Title: Drosophila melanogaster Fak, Focal adhesion kinase, isoform D

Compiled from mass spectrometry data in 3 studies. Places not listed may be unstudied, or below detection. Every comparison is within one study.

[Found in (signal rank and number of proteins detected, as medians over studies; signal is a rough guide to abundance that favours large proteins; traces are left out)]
* prepupa [no. 2400 of 6900 (1 study)]
* larva [no. 2300 of 5000 (1 study)]
* S2R+ cells [no. 2700 of 4200 (1 study)]

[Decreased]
* Fl(2)d knockdown vs lacZ control knockdown [Drosophila S2R+ cells]: 1.5-fold (n=4)

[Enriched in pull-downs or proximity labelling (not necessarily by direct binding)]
* MIM-Emerald pull-down vs yw control pull-down [anti-GFP pull-downs from salivary glands of third instar Drosophila melanogaster larvae]: 4.5-fold (n=4)